## Gallus gallus CC2D1A (C2 domain-containing protein)

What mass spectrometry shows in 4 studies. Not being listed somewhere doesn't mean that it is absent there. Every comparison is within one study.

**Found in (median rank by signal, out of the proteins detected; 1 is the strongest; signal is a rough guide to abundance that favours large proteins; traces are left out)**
bursa of Fabricius (Gallus gallus with Reticuloendotheliosis virus)  rank 2800 of 5600 (1 study)
liver  rank 3000 of 5300 (1 study)
chondrogenic micromass culture  rank 3800 of 5900 (1 study)
midbrain  rank 4000 of 5800 (1 study)